**Drosophila melanogaster Cadherin-87A (Cad87A)**

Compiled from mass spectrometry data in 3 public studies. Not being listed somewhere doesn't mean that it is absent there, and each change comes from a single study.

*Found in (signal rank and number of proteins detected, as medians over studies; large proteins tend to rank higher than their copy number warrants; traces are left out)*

• larva; rank 2800 of 5000 (1 study)
• prepupa; rank 3400 of 6900 (1 study)
• head; rank 3200 of 5800 (2 studies, 2300 to 4200)